**Bos taurus CRYGS, Gamma-crystallin S [P06504]**

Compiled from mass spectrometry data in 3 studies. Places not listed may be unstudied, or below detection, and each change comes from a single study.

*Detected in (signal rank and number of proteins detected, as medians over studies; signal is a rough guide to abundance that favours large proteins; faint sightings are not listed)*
- vitreous humor [#180 of 1200 (1 study)]
- myoblasts [#3200 of 4800 (1 study)]

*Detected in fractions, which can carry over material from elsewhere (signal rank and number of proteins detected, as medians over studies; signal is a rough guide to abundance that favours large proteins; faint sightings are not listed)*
- lens cortex, soluble fraction [#5 of 710 (1 study)]
- lens cortex, insoluble fraction [#27 of 1200 (1 study)]

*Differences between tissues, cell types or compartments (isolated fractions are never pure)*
- insoluble fraction of lens cortex fiber cells from bovine lenses; outer cortex region 1 vs outer cortex region 2: 1.8x lower (n=4)
- soluble fraction of lens cortex fiber cells from bovine lenses; outer cortex region 1 vs outer cortex region 2: 1.8x lower (n=4)
- insoluble fraction of lens cortex fiber cells from bovine lenses; outer cortex region 2 vs inner cortex: 1.7x lower (n=4)